**Sus scrofa STRAP, Serine-threonine kinase receptor-associated protein**

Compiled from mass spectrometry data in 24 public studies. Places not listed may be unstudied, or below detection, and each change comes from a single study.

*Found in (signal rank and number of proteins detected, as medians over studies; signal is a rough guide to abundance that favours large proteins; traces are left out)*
  pancreatic ductal organoids; #690 of 8300 (1 study)
  IPEC-J2 cells (Sus scrofa with Salmonella enterica); #350 of 2100 (1 study)
  IPEC-J2 cells; #420 of 2000 (1 study)
  cerebral cortex; #660 of 4600 (1 study)
  peripheral blood mononuclear cells; #560 of 2800 (1 study)
  granulosa cells; #660 of 3700 (2 studies, 360 to 970)
  anterior pituitary cells; #900 of 6400 (1 study)
  pituitary gland; #970 of 6400 (1 study)
  caudate nucleus; #930 of 5100 (1 study)
  endometrium; #980 of 5100 (1 study)
  left atrium; #1000 of 5200 (1 study)
  left ventricle; #1000 of 5000 (1 study)
  airway leukocytes; #750 of 2400 (1 study)
  right atrium; #1100 of 5200 (1 study)
  fermented sausage (Sus scrofa with Lactococcus lactis); #720 of 1900 (1 study)
  right ventricle; #1200 of 5000 (1 study)
  artery; #780 of 2100 (1 study)
  cecum; #1100 of 3500 (1 study)
  pancreas; #1500 of 6500 (2 studies, 1200 to 1800)
  lung; #980 of 2800 (2 studies, 480 to 1500)
  lung; #1200 of 4200 (2 studies, 780 to 1700)
  lung upper lobe; #1000 of 2900 (1 study)
  lung lower lobe; #1100 of 3200 (1 study)
  liver; #1600 of 5600 (1 study)
  proximal colon; #1300 of 3500 (1 study)
  kidney; #1300 of 3300 (1 study)
  distal colon; #1400 of 3200 (1 study)
  breast; #1100 of 2200 (1 study)
  longissimus dorsi muscle; #1800 of 5100 (1 study)
  stomach pylorus; #1700 of 3000 (1 study)
  ileum; #1800 of 3300 (1 study)
  jejunum; #1900 of 3500 (1 study)
  heart; #1600 of 2400 (1 study)